# B4DI08 – cDNA FLJ60091, highly similar to Hypoxia-inducible factor 1 alpha inhibitor in Homo sapiens

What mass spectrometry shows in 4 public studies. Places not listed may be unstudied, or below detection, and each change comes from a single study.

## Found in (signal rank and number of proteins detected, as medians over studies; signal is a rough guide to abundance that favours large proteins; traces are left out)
SEM cells	no. 3200 of 8100 (1 study)
T24 cells	no. 3000 of 5700 (1 study)
blood platelets	no. 2600 of 4100 (1 study)
AML cells	no. 3400 of 5700 (1 study)